**Transcriptional regulator, putative (SAOUHSC_02583) in Staphylococcus aureus**

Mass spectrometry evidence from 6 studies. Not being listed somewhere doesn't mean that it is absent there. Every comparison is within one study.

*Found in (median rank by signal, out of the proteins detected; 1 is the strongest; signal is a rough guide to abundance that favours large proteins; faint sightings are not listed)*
- cultured cells [rank 650 of 1500 (6 studies, 340 to 860)]

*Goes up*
- sorafenib (1.5 µM) vs DMSO [culture supernatant of Staphylococcus aureus NCTC 8325 cells]: 3.1-fold (n=4)
- stp deletion vs wild type [Staphylococcus aureus cultures exposed to acidic DMEM]: 1.8-fold (n=4)
- 3.13 µM I16 vs DMSO, exponential phase [Staphylococcus aureus NCTC 8325 cultures in exponential growth phase]: 2.3-fold (n=3)
- 3.13 µM I16 vs DMSO, stationary phase [Staphylococcus aureus NCTC 8325 cultures in stationary growth phase]: 1.9-fold (n=3)